**Peptide deformylase 1 (def1), Streptomyces coelicolor [Q9RD27]**

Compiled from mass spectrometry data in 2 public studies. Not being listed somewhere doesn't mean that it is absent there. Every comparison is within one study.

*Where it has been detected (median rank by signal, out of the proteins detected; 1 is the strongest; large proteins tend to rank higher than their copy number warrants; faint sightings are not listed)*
* cultured cells — rank 1200 of 1800 (1 study)

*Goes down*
* Streptomyces coelicolor colonies grown on SFM agar | strain 2H1I vs wild type | 1.6× (n=3)
* Streptomyces coelicolor colonies grown on SFM agar | strain 8H1B vs wild type | 1.5× (n=3)